SM 42:1;2O

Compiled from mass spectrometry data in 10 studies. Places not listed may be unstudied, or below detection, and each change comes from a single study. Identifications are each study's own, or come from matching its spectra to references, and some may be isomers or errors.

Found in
- liver (Mus musculus)	2 studies
- HCT116 cells (Homo sapiens)	1 study
- HepG2 cells (Homo sapiens)	1 study
- prostate cell lines (Homo sapiens)	1 study
- intestinal lumen (Homo sapiens)	1 study
- stool (Homo sapiens)	1 study
- A549 cells (Homo sapiens)	1 study
- A549 cells (Homo sapiens with Rickettsia parkeri)	1 study
- MIA PaCa-2 cells (Homo sapiens)	1 study
- PANC-1 cells (Homo sapiens)	1 study
- C2C12 cells (Mus musculus)	1 study
- adipose tissue (Mus musculus)	1 study
- heart (Mus musculus)	1 study
- lung (Mus musculus)	1 study

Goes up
- whole-body Gclc knockout vs wild type, both tamoxifen-treated, in serum of adult mice: 2.1× (n=4)
- outer layer of 3D spheroid vs 2D monolayer, in human HCT 116 colon carcinoma cells: 2.1× (n=4)